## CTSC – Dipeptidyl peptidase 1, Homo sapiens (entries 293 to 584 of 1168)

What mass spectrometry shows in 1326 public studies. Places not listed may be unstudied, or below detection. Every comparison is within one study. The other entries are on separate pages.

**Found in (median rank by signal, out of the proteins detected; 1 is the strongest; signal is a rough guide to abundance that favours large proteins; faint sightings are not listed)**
RS4;11 cells	rank 1200 of 5800 (1 study)
TEX cells	rank 1300 of 6800 (1 study)
amniotic fluid cells	rank 660 of 1800 (3 studies, 420 to 930)
kidney tubules	rank 1100 of 5000 (1 study)
HFF cells infected with parasites (Toxoplasma gondii with Homo sapiens)	rank 1000 of 4000 (1 study)
trophectoderm-like cells	rank 1500 of 8600 (1 study)
iPSC-derived cardiomyocyte differentiation culture	rank 1100 of 4400 (1 study)
cholangiocytes	rank 1400 of 7500 (1 study)
diffuse intrinsic pontine glioma cells	rank 820 of 2600 (1 study)
3D bone model	rank 940 of 3300 (1 study)
meibomian gland carcinoma cells	rank 990 of 3800 (1 study)
Patu-T cells	rank 850 of 2800 (1 study)
mature monocyte-derived dendritic cells	rank 1000 of 3800 (1 study)
monocyte-derived mature dendritic cells (Homo sapiens with Human alphaherpesvirus 1)	rank 1000 of 3900 (1 study)
SW480 and SW620 cells	rank 990 of 3700 (1 study)
testicular peritubular cells	rank 820 of 2600 (2 studies, 730 to 920)
OV231 cells	rank 1400 of 7200 (1 study)
induced neurons	rank 1300 of 5900 (5 studies, 540 to 3400)
podocytes	rank 810 of 2400 (1 study)
HGEK-16 gingival keratinocytes	rank 910 of 3100 (1 study)
HGEK-16 gingival keratinocytes (Homo sapiens with Aggregatibacter actinomycetemcomitans)	rank 940 of 3300 (1 study)
astrocytes (Homo sapiens with Human immunodeficiency virus 1 with Severe acute respiratory syndrome coronavirus 2)	rank 1200 of 5600 (1 study)
SU-DIPGXIII cells	rank 840 of 2600 (1 study)
liver metastasis	rank 1400 of 7000 (1 study)
mature monocyte-derived dendritic cells (Homo sapiens with human herpesvirus 1)	rank 1000 of 3800 (1 study)
activated CD4+ T cells	rank 970 of 3400 (1 study)
HGEK-16 gingival keratinocytes (Homo sapiens with Aggregatibacter aphrophilus)	rank 950 of 3300 (1 study)
1BR3-hTERT cells	rank 1400 of 7400 (1 study)
cerebrospinal fluid	rank 540 of 1100 (11 studies, middle half 470 to 630)
AMO-1 cells	rank 1200 of 5300 (1 study)
KARPAS-45 cells	rank 970 of 3400 (1 study)
intestine	rank 850 of 2600 (1 study)
proximal tubular epithelial cells	rank 1300 of 6400 (1 study)
umbilical vein endothelial cells	rank 1200 of 5400 (5 studies, 810 to 1600)
MKN cells	rank 790 of 2200 (1 study)
alveolar type 2 epithelial cells	rank 860 of 2600 (1 study)
mature scar	rank 630 of 1400 (1 study)
monocyte-derived mature dendritic cells (Homo sapiens with Human alphaherpesvirus 2)	rank 1100 of 3900 (1 study)
lung	rank 980 of 3400 (9 studies, middle half 620 to 1000)
CD34+ hematopoietic stem/progenitor cells	rank 1400 of 7000 (1 study)
medulloblastoma	rank 1500 of 7700 (2 studies, 800 to 2200)
DKFZ-BT40 cells	rank 1300 of 5600 (1 study)
differentiated neural progenitor cells	rank 1300 of 5900 (1 study)
MDA-MB-415 cells	rank 1100 of 4000 (1 study)
kidney tubular epithelial cells	rank 1700 of 9200 (1 study)
stem cell-derived cardiomyocyte aggregates	rank 1100 of 4000 (1 study)
HepaRG cells	rank 810 of 2200 (3 studies, 500 to 860)
jejunal enteroids	rank 1400 of 6700 (1 study)
SCaBER cells	rank 1300 of 5400 (1 study)
colorectal tumor	rank 1100 of 4000 (5 studies, 460 to 2300)
HFF-1 cells	rank 1200 of 4700 (4 studies, 720 to 1500)
platelets	rank 1000 of 3300 (6 studies, 460 to 2000)
NLF cells	rank 1000 of 3600 (1 study)
mobilized peripheral blood CD34+ cells	rank 1600 of 8300 (1 study)
monocyte-derived mature dendritic cells	rank 1100 of 3900 (1 study)
tumor pericytes	rank 1300 of 5600 (1 study)
colon goblet cells	rank 1400 of 6800 (1 study)
SUP-T1 cells	rank 980 of 3100 (1 study)
HFF-1 cells (Homo sapiens with Monkeypox virus)	rank 970 of 3000 (1 study)
SK-BR-3 cells	rank 1300 of 5600 (3 studies, 820 to 2200)
HPB-ALL cells	rank 1000 of 3200 (1 study)
HSC-6 cells	rank 1000 of 3200 (1 study)
THP-1 cells (Homo sapiens with Mycobacterium marinum)	rank 980 of 3100 (1 study)
HSMM-C3 cells	rank 1100 of 4100 (1 study)
tubulointerstitium	rank 640 of 1300 (1 study)
MD55A3 cells	rank 1600 of 7700 (1 study)
LN-229 cells	rank 960 of 2900 (1 study)
OVCAR-8 cells	rank 1400 of 6000 (3 studies, 970 to 2100)
ACHN cells	rank 1000 of 3400 (1 study)
teratoma	rank 1000 of 3400 (1 study)
RD cells	rank 1600 of 7700 (2 studies, 1100 to 2100)
surgical drain fluid	rank 740 of 1700 (1 study)
mature monocyte-derived dendritic cells (Homo sapiens with human herpesvirus 2)	rank 1100 of 3800 (1 study)
brown adipocytes	rank 1000 of 3100 (1 study)
adrenal gland	rank 1400 of 6300 (3 studies, 430 to 2600)
DAOY cells	rank 1400 of 5900 (2 studies, 1400 to 1500)
luminal progenitor cells	rank 1400 of 5800 (1 study)
Huh7 cells	rank 1500 of 7000 (12 studies, middle half 1100 to 2100)
3D intestinal model (Homo sapiens with Entamoeba histolytica)	rank 650 of 1200 (1 study)
HaCaT cells	rank 1300 of 5300 (6 studies, 1200 to 3800)
astrocytes (Homo sapiens with Severe acute respiratory syndrome coronavirus 2)	rank 1400 of 5600 (1 study)
thyroid	rank 810 of 1900 (1 study)
HPDE cells	rank 930 of 2500 (1 study)
T24 cells	rank 1200 of 4400 (4 studies, 890 to 3100)
Caco-2 cells	rank 1300 of 4900 (6 studies, 500 to 1800)
P12-ICHIKAWA cells	rank 1100 of 3300 (1 study)
SK-OV-3 cells	rank 1200 of 4400 (4 studies, 590 to 3200)
pancreatic stroma	rank 840 of 2000 (1 study)
oral squamous cell carcinoma	rank 1300 of 4600 (1 study)
vertebral bone marrow	rank 520 of 760 (1 study)
LS174T cells	rank 1300 of 4700 (2 studies, 950 to 1600)
monocytes	rank 1000 of 2900 (4 studies, 910 to 1100)
endothelial cells	rank 1200 of 4300 (1 study)
low-grade serous ovarian carcinoma cell lines	rank 1400 of 5500 (1 study)
Ramos cells	rank 1300 of 4500 (5 studies, 640 to 2400)
fibroblasts	rank 1400 of 5700 (6 studies, 740 to 3500)
HGEK-16 gingival keratinocytes (Homo sapiens with Aggregatibacter aphrophilus with Aggregatibacter actinomycetemcomitans)	rank 1100 of 3300 (1 study)
SK-N-BE(2)-C cells	rank 1300 of 4700 (1 study)
femoral artery	rank 1200 of 3600 (1 study)
UPMM3 cells	rank 1100 of 3200 (1 study)
seminal plasma	rank 540 of 780 (1 study)
HMEC-1 cells	rank 1100 of 3300 (1 study)
cervical squamous cell carcinoma cells	rank 1500 of 6300 (1 study)
visceral adipose tissue	rank 920 of 2300 (3 studies, 650 to 1100)
CD8+ T cells	rank 940 of 2400 (4 studies, 280 to 1100)
glioblastoma cells	rank 1600 of 6400 (5 studies, 700 to 4900)
monocytes (Homo sapiens with Zika virus)	rank 1000 of 2800 (1 study)
urothelial tumor cells	rank 1200 of 3700 (1 study)
QBI-293 cells	rank 1600 of 7000 (1 study)
glioblastoma stem cells	rank 1100 of 2900 (2 studies, 690 to 1400)
semen	rank 700 of 1300 (2 studies, 430 to 970)
proximal colon	rank 780 of 1600 (1 study)
subcutaneous adipose tissue	rank 1100 of 3100 (4 studies, 520 to 2000)
carotid atherosclerotic plaque	rank 1300 of 4400 (1 study)
right atrial appendage	rank 1200 of 3900 (1 study)
PANC-1 and stellate cell co-culture	rank 940 of 2200 (1 study)
brain organoids (Homo sapiens with Oropouche virus)	rank 1500 of 5200 (1 study)
trophoblast stem cells	rank 1500 of 5200 (2 studies, 1300 to 1600)
HCC1937 cells	rank 1300 of 4100 (1 study)
pleura	rank 1500 of 5500 (1 study)
pericytes	rank 1700 of 6500 (1 study)
Burkitt lymphoma tumor	rank 1400 of 4900 (1 study)
blood plasma	rank 640 of 960 (2 studies, 590 to 690)
MDA-MB-468 cells	rank 1600 of 5600 (5 studies, 1200 to 3300)
CD4+ T cells	rank 1800 of 7700 (3 studies, 1400 to 2300)
myotubes	rank 1300 of 3700 (2 studies, 950 to 1600)
exocrine pancreas	rank 1700 of 6700 (1 study)
pericytes (Homo sapiens with Severe acute respiratory syndrome coronavirus 2)	rank 1700 of 6500 (1 study)
LS1034 cells	rank 1900 of 7900 (1 study)
SUM159PT cells	rank 1600 of 5600 (5 studies, 1300 to 3700)
differentiated neurons	rank 1200 of 3200 (1 study)
HPAF-II cells	rank 1100 of 2700 (3 studies, 430 to 1300)
pericytes (Homo sapiens with Human immunodeficiency virus 1 with Severe acute respiratory syndrome coronavirus 2)	rank 1700 of 6500 (1 study)
neural progenitor cells	rank 1800 of 7500 (2 studies, 1500 to 2100)
synovial membrane	rank 1800 of 7000 (1 study)
coronary artery smooth muscle cells	rank 1300 of 3600 (2 studies, 780 to 1800)
SNU-C5 cells (Homo sapiens with Escherichia coli)	rank 2000 of 9100 (1 study)
22Rv1 cells	rank 1500 of 4900 (3 studies, 1100 to 3000)
articular chondrocytes	rank 1800 of 7200 (1 study)
MEL202 R625G-DEG cells	rank 1900 of 7900 (1 study)
renal proximal tubular epithelial cells (Homo sapiens with BK polyomavirus)	rank 1900 of 7500 (1 study)
iPSC-derived skeletal muscle cells	rank 730 of 1200 (1 study)
WI-38 cells	rank 1100 of 2500 (1 study)
white matter	rank 1300 of 3600 (1 study)
PC-3 cells	rank 1700 of 6400 (9 studies, middle half 1000 to 2100)
distal colon	rank 860 of 1600 (1 study)
intervertebral disc (Homo sapiens with Mycobacterium tuberculosis)	rank 810 of 1400 (1 study)
RPTEC/TERT1 cells	rank 1300 of 3300 (2 studies, 480 to 2000)
neuroepithelial stem cells	rank 1300 of 3200 (1 study)
glioma stem cells	rank 1900 of 7000 (3 studies, 1700 to 2700)
ECRF24 cells	rank 1300 of 3300 (1 study)
AsPC-1 cells	rank 1400 of 4000 (3 studies, 980 to 2000)
HT-29 cells	rank 1900 of 7100 (6 studies, 540 to 2900)
aqueous humor	rank 870 of 1500 (2 studies, 690 to 1000)
Huh7 cells (Homo sapiens with Severe acute respiratory syndrome coronavirus 2)	rank 1700 of 5900 (2 studies, 1600 to 1800)
MO3.13 cells	rank 1300 of 3200 (1 study)
cultured cancer cells	rank 2000 of 8300 (1 study)
hepatic stellate cells	rank 1800 of 6400 (1 study)
colon organoids	rank 1700 of 5400 (2 studies, 1300 to 2000)
SNU-C5 cells	rank 2000 of 8000 (1 study)
renal proximal tubular epithelial cells	rank 2000 of 7500 (1 study)
Caco-2 cells (Homo sapiens with Severe acute respiratory syndrome coronavirus 2)	rank 1600 of 5100 (4 studies, 1300 to 1800)
A431 cells	rank 2000 of 8000 (2 studies, 1300 to 2700)
JSQ-3 cells	rank 1300 of 3300 (1 study)
Caki-1 cells	rank 1100 of 2300 (2 studies, 750 to 1400)
testis	rank 1000 of 2000 (1 study)
HepAD38 cells	rank 1500 of 4400 (1 study)
amnion	rank 1100 of 2100 (1 study)
mesangial cells	rank 1900 of 6800 (1 study)
liver	rank 1600 of 4800 (18 studies, middle half 1200 to 2000)
intervertebral disc	rank 860 of 1400 (1 study)
B-ALL cells	rank 990 of 1800 (1 study)
H4 neuroglioma cells	rank 1400 of 3500 (1 study)
thoracic aorta	rank 1900 of 6800 (1 study)
astrocytes	rank 1500 of 4000 (2 studies, 1200 to 1800)
SQ20B cells	rank 1300 of 3200 (1 study)
pancreatic tumor stroma	rank 1000 of 1900 (1 study)
sonicate fluid	rank 1000 of 1900 (2 studies, 560 to 1500)
HFF-1 cells (Homo sapiens with Human betaherpesvirus 5)	rank 1700 of 5100 (1 study)
U2OS cells	rank 1800 of 5700 (16 studies, middle half 1400 to 2400)
skin	rank 1200 of 2400 (12 studies, middle half 850 to 1300)
epithelial cells	rank 1300 of 2900 (1 study)
pancreatic tumor epithelium	rank 1300 of 3200 (1 study)
brain microvascular endothelial cells	rank 1700 of 4900 (5 studies, 1300 to 2900)
WPMY-1 cells	rank 1300 of 3100 (1 study)
lymphoblastoid cells	rank 1400 of 3600 (2 studies, 1300 to 1600)
RCC4 cells	rank 1900 of 6300 (1 study)
A549 cells (Homo sapiens with Human adenovirus C serotype 5)	rank 1800 of 5600 (1 study)
RT-112 cells	rank 1200 of 2600 (2 studies)
KGN cells	rank 1500 of 4100 (3 studies, 1400 to 2100)
bile	rank 1100 of 2000 (2 studies, 970 to 1200)
SK-MEL-147 cells	rank 2200 of 8000 (1 study)
SNU-387 cells	rank 1900 of 6300 (2 studies, 1700 to 2200)
Panc-1 cells	rank 1900 of 5900 (6 studies, 1100 to 3300)
melanoma tumor	rank 1300 of 2700 (1 study)
A1847 cells	rank 1600 of 4400 (1 study)
endometrium	rank 1500 of 4000 (1 study)
medulloblastoma tumor	rank 2200 of 8300 (1 study)
SH-SY5Y cells	rank 2100 of 7500 (11 studies, middle half 1500 to 2700)
neural stem cells	rank 2200 of 8400 (2 studies, 930 to 3600)
bone marrow plasma cells	rank 1700 of 4900 (2 studies, 840 to 2600)
HMC3 cells	rank 2200 of 8100 (2 studies, 1700 to 2800)
NB1 cells	rank 2200 of 8300 (2 studies, 860 to 3600)
hematopoietic stem cells	rank 1500 of 3500 (1 study)
memory T cells	rank 1800 of 5500 (1 study)
mesenchymal stem cells	rank 1700 of 4800 (4 studies, 1300 to 2900)
U251 cells	rank 1800 of 5400 (3 studies, 500 to 3600)
neural stem cell spheroids	rank 1300 of 2600 (1 study)
embryoid bodies	rank 2100 of 7200 (1 study)
HCCLM3 cells	rank 1900 of 5800 (1 study)
regulatory T cells	rank 1400 of 3100 (1 study)
skin fibroblasts	rank 1700 of 4500 (5 studies, 710 to 2100)
cultured breast cell line	rank 2100 of 6900 (1 study)
THP-1 macrophages (Homo sapiens with Vaccinia virus)	rank 2100 of 7200 (1 study)
peripheral blood mononuclear cells	rank 1900 of 5900 (5 studies, 620 to 2200)
esophageal epithelium	rank 1300 of 2500 (1 study)
Flp-In 293 cells	rank 2200 of 7700 (1 study)
OE19 cells	rank 1400 of 3200 (1 study)
C3A cells	rank 1500 of 3400 (1 study)
HAP1 cells	rank 2100 of 7000 (11 studies, middle half 1700 to 2900)
ABC-1 cells	rank 1500 of 3300 (1 study)
HEK293 cells	rank 2100 of 6600 (39 studies, middle half 1700 to 2600)
conventional CD4+ T cells	rank 1400 of 3000 (1 study)
KYSE-270 cells	rank 2300 of 8300 (1 study)
urothelial tumoroids	rank 1600 of 3800 (1 study)
CFPAC-1 cells	rank 1200 of 2200 (2 studies, 1000 to 1400)
LGG275 astrocytoma cells	rank 1900 of 5300 (1 study)
Huh7 xenograft tumor (Homo sapiens with Mus musculus)	rank 1700 of 4400 (1 study)
A375R cells	rank 2000 of 5600 (1 study)
prostate tumor orthograft (Homo sapiens with Mus musculus)	rank 1400 of 3000 (1 study)
GSC456 glioblastoma stem cells	rank 2200 of 7000 (1 study)
intrahepatic cholangiocarcinoma cell lines	rank 1400 of 2700 (1 study)
SK-N-BE(2) cells	rank 2200 of 6600 (2 studies, 2100 to 2300)
skeletal muscle fibers	rank 1200 of 2200 (3 studies, 900 to 2000)
ovarian carcinoma	rank 1800 of 4400 (1 study)
ovarian clear cell carcinoma cells	rank 2100 of 6100 (1 study)
SK-MEL-2 cells	rank 2200 of 6600 (1 study)
HCA2 fibroblasts	rank 1200 of 2000 (1 study)
UPMM2 cells	rank 1500 of 3000 (1 study)
induced regulatory T cells	rank 1600 of 3500 (1 study)
GP2d cells	rank 2100 of 6200 (1 study)
BE(2)-C cells	rank 2000 of 5400 (2 studies)
DU145 cells	rank 2100 of 6200 (2 studies, 1500 to 2800)
foreskin fibroblasts	rank 1500 of 3000 (3 studies, 640 to 3300)
breast	rank 1800 of 4200 (4 studies, 930 to 2100)
MFM223 and MDA-MB-231 cells	rank 2300 of 6900 (1 study)
esophagus	rank 2100 of 5800 (3 studies, 1800 to 2200)
intermediate monocytes	rank 1800 of 4100 (1 study)
BLM cells	rank 2400 of 7700 (1 study)
NCI-H2030 cells	rank 2100 of 5600 (2 studies, 1100 to 3100)
BT-20 cells	rank 2100 of 6000 (2 studies, 1600 to 2700)
HPNE cells	rank 1900 of 4900 (1 study)
A-498 cells	rank 2000 of 5300 (2 studies, 1900 to 2100)
IMR-32 cells	rank 1600 of 3200 (1 study)
Huh7 cells (Homo sapiens with SARS coronavirus)	rank 2200 of 6500 (1 study)
HFFF2 cells	rank 2300 of 6700 (1 study)
appendix	rank 1300 of 2000 (1 study)
NCI-H1975 cells	rank 2100 of 5500 (2 studies, 2000 to 2100)
fibroblastic foci	rank 1200 of 2000 (2 studies, 750 to 1700)
colon submucosa/wall	rank 1500 of 3000 (1 study)
SF188 cells	rank 1500 of 2800 (1 study)
mammary xenograft tumor (Homo sapiens with Mus musculus)	rank 2500 of 8300 (1 study)
H1975 cells	rank 1500 of 3000 (1 study)
451Lu cells	rank 1800 of 4000 (1 study)
PEO1 cells	rank 2200 of 6300 (1 study)
AC16 cells	rank 2300 of 6500 (2 studies, 2100 to 2400)
paraganglioma	rank 1700 of 3500 (1 study)
pancreas	rank 2200 of 6300 (2 studies, 2000 to 2500)
blood platelets	rank 1400 of 2600 (4 studies, 950 to 2000)
C1R cells	rank 1300 of 2200 (1 study)
MDA-MB-231 cells	rank 2000 of 4700 (25 studies, middle half 1400 to 2700)
KM12 cells	rank 2100 of 5500 (2 studies, 2000 to 2200)
92-1 cells	rank 1600 of 2900 (1 study)
DLD-1 cells	rank 2300 of 6400 (4 studies, 1900 to 3900)
H1944 cells	rank 1500 of 2700 (1 study)
tonsil	rank 1700 of 3600 (2 studies, 1100 to 2400)
Merkel cell carcinoma xenograft tumor (Homo sapiens with Mus musculus)	rank 3000 of 11000 (1 study)
pluripotent stem cell-derived neurons	rank 1900 of 4100 (1 study)
RC-K8 cells	rank 2600 of 7800 (1 study)
Caki-2 cells	rank 1700 of 3300 (1 study)
MDA-MB-231-LM2 cells	rank 2200 of 5600 (1 study)
SCC-25 cells	rank 1700 of 3300 (1 study)
MOLT-4 cells	rank 2200 of 5600 (2 studies, 2200 to 2300)
adipose-derived stem cells	rank 1600 of 3100 (1 study)
SK-MEL-239 cells	rank 2000 of 4700 (1 study)
H1299 cells	rank 2500 of 7300 (3 studies, 830 to 2700)
UPMD2 cells	rank 1700 of 3200 (1 study)
HEK293A cells	rank 2000 of 4400 (1 study)
pancreatic stellate cells	rank 1500 of 2600 (2 studies, 480 to 2600)
epithelium overlying fibroblastic foci	rank 1500 of 2500 (1 study)
1411H cells	rank 1400 of 2100 (1 study)
A549 cells	rank 2400 of 6300 (26 studies, middle half 1700 to 3100)